## LOC100282495, Grx_C4-glutaredoxin subgroup I, Zea mays [B6T828]

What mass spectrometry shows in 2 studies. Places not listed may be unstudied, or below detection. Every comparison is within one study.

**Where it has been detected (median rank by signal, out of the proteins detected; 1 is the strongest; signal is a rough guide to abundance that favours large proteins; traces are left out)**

• leaf  rank 920 of 1700 (1 study)
• root  rank 1600 of 5200 (1 study)

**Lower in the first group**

• water stress vs well-watered, in leaves of drought-sensitive popcorn inbred line L61 (Zea mays var. everta): 2.4x (n=3)